## Rock1-deficient versus wild-type mouse B cells activated with anti-IgM, anti-CD40 and a TLR9 ligand: protein changes

B cells from mice lacking Rock1 in mature B cells (CD23-Cre) were compared with wild-type B cells. Both were cultured for three days with anti-IgM, anti-CD40 and a TLR9 ligand (CpG DNA). ROCK1 is a Rho-activated kinase that regulates the actomyosin cytoskeleton and helps B cells cope with stress during differentiation.

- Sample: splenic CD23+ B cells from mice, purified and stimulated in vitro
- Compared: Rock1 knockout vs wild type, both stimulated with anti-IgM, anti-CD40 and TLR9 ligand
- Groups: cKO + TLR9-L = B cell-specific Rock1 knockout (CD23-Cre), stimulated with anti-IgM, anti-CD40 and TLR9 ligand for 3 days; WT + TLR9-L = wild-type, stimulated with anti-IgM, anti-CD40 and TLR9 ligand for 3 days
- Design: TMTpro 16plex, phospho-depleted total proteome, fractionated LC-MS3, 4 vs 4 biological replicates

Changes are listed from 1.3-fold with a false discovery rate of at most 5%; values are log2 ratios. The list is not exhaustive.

Of 7489 proteins compared, 1 was higher and 2 lower in “cKO + TLR9-L” than in “WT + TLR9-L”.

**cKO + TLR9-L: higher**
- Sod1 [P08228] — +1.2, 4/4 agree, q=0.004

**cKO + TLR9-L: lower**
- Rock1 [P70335] — -3.0, 4/4 agree, q=1e-12
- Ppp1r12a [Q9DBR7] — -0.4, 4/4 agree, q=0.004

The total proteome barely differs between genotypes. ROCK1 itself is strongly reduced and myosin phosphatase subunit MYPT1 is slightly lower. Cu/Zn superoxide dismutase is higher in the knockout cells, an antioxidant enzyme that ROCK1-deficient B cells also recruit into p62-containing complexes.